Title: High mobility group nucleosome-binding domain-containing protein 3 (HMGN3) in Sus scrofa

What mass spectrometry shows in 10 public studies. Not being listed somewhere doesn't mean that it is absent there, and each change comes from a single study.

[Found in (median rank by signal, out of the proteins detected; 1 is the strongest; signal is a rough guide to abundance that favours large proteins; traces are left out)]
- lung — rank 610 of 6100 (1 study)
- longissimus dorsi muscle — rank 730 of 5100 (1 study)
- skeletal muscle — rank 400 of 780 (1 study)
- ileum — rank 1300 of 3300 (1 study)
- pancreas — rank 2800 of 6900 (1 study)
- pancreatic ductal organoids — rank 3100 of 8300 (1 study)
- endometrium — rank 2500 of 5100 (1 study)
- pituitary gland — rank 3500 of 6400 (1 study)
- anterior pituitary cells — rank 3900 of 6400 (1 study)

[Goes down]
- storage at -2 C for 25 days vs fresh — exudate from pork longissimus lumborum muscle, peptides below 10 kDa — quantified only in fresh (n=3)
- storage at 4 C for 15 days vs fresh — exudate from pork longissimus lumborum muscle, peptides below 10 kDa — quantified only in fresh (n=3)
- storage at 10 C for 72 hours vs fresh — exudate from pork longissimus lumborum muscle, peptides below 10 kDa — 4.3-fold (n=3)